## SPARC-related modular calcium-binding protein 1 (Smoc1), Mus musculus

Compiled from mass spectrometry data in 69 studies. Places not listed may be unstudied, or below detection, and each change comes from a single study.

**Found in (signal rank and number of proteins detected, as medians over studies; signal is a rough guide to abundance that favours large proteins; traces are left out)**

• spinal cord stem cell cultures	#920 of 7700 (1 study)
• thoracic aorta	#1100 of 7900 (1 study)
• aorta	#740 of 3600 (5 studies, 510 to 920)
• cerebrospinal fluid	#880 of 1900 (3 studies, 870 to 1100)
• visceral adipose tissue	#1700 of 6300 (2 studies, 1200 to 2100)
• gonadal adipose tissue	#1700 of 6400 (1 study)
• anterior presomitic mesoderm	#2100 of 7500 (1 study)
• lung fibroblasts	#2100 of 7100 (1 study)
• subcutaneous adipose tissue	#2000 of 6200 (2 studies, 1900 to 2100)
• pancreas	#2500 of 7900 (1 study)
• aortic root	#1400 of 2400 (1 study)
• posterior presomitic mesoderm	#2500 of 7400 (1 study)
• somites	#2700 of 7500 (1 study)
• subcutaneous white adipose tissue	#2500 of 6100 (3 studies, 2000 to 2600)
• superior mesenteric artery	#1700 of 2400 (1 study)
• epididymal white adipose tissue	#2500 of 5300 (4 studies, 1100 to 3700)
• adipose tissue	#3100 of 6500 (1 study)
• ovary	#3800 of 7900 (1 study)
• MIN6 cells	#4100 of 8300 (1 study)
• nucleus pulposus	#3000 of 4300 (1 study)
• liver	#3800 of 6400 (20 studies, middle half 3000 to 4500)
• brown adipose tissue	#3700 of 6000 (4 studies, 3400 to 4500)
• round spermatids	#4200 of 7000 (1 study)
• mammary xenograft tumor (Homo sapiens with Mus musculus)	#4600 of 8100 (1 study)
• brain	#5200 of 7800 (3 studies, 2400 to 5700)
• testis	#5600 of 8600 (3 studies, 4600 to 6700)
• pancreatic islets	#5600 of 8500 (2 studies, 5400 to 5700)
• primary neurons	#6100 of 9200 (1 study)

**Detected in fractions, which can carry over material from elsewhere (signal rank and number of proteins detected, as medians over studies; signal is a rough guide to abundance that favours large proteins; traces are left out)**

• mouse embryonic fibroblasts, extracellular vesicles	#52 of 380 (1 study)
• reprogrammed hepatocytes, culture medium	#130 of 1700 (1 study)
• SCLC cells, extracellular vesicles	#270 of 2300 (1 study)
• primary hepatocytes, culture medium	#860 of 2900 (1 study)

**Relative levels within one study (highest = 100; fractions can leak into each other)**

• gonadal adipose tissue 100, subcutaneous white adipose tissue 82, liver 38

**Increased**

• 5 days after Trypanosoma brucei brucei infection vs before infection, in haptoglobin-knockout mice [blood plasma of haptoglobin-knockout mice]: quantified only in Hp-/-, infected (n=4)
• high-fat diet-induced obesity vs chow-fed control [inguinal white adipose tissue of adult male C57BL/6J mice]: 2.6-fold (n=5)
• DEN-induced tumor vs saline-treated liver [mitochondria isolated from liver of adult C3H/HeJ mice]: 1.7-fold (n=8)
• DEN-induced tumor vs nontumor tissue of DEN-treated mice [mitochondria isolated from liver of adult C3H/HeJ mice]: 2.2-fold (n=9)
• CCl4 vs olive oil control [liver of male C57BL/6 mice]: 1.4-fold (n=3)
• advanced NASH (fibrotic) vs normal [liver of mice]: 1.6-fold (n=8)
• 32 °C vs 37 °C, both in 350 mOsm/l medium [quiescent primary lung fibroblasts from mice, grown to confluence in culture]: 1.8-fold (n=2)
• cerulein-induced acute pancreatitis vs sham [pancreas of mice]: 2.5-fold (n=6)
• round spermatids vs late diplotene spermatocytes [sorted male germ cells from mouse testis]: 5.2-fold (n=3)
• early pachytene vs zygotene spermatocytes [sorted male germ cells from mouse testis]: 1.8-fold (n=3)
• smooth muscle-specific LRP1 knockout vs wild type [superior mesenteric artery of 14-week-old mice]: 2.9-fold (n=4)

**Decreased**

• high-fat diet vs regular chow diet, 6 months [aorta of Ldlr-deficient mice]: 2-fold (n=4)
• 4 weeks vs 1 week of age [brain of C57BL/6J mice]: quantified only in 1 week (n=9)
• 450 mOsm/l medium vs 350 mOsm/l control, both at 37 °C [quiescent primary lung fibroblasts from mice, grown to confluence in culture]: 1.4-fold (n=2)
• 24 h 2D culture of primary hepatocytes vs whole liver [primary hepatocytes isolated from liver of adult male C57BL/6NTac mice and 2D-cultured vs liver of adult male C57BL/6NTac mice]: quantified only in Liver (n=8)
• early diplotene vs late pachytene spermatocytes [sorted male germ cells from mouse testis]: 2.3-fold (n=3)

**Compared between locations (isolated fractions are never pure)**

• nucleus vs whole cell input [mouse neural stem cells]: 4-fold lower (n=4)

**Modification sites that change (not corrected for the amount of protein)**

• S310 phosphorylation (Q8BLY1): dexamethasone vs untreated, both insulin-stimulated [mouse 3T3-L1 adipocytes differentiated in culture]: 4.5-fold lower (n=4)
• S310 phosphorylation (Q8BLY1): TNF vs untreated, both insulin-stimulated [mouse 3T3-L1 adipocytes differentiated in culture]: 1.6-fold higher (n=4)
• S310 phosphorylation (Q8BLY1): dexamethasone vs untreated, both unstimulated [mouse 3T3-L1 adipocytes differentiated in culture]: 2.4-fold lower (n=4)
• S310 phosphorylation (Q8BLY1): TNF vs untreated, both unstimulated [mouse 3T3-L1 adipocytes differentiated in culture]: 1.6-fold higher (n=4)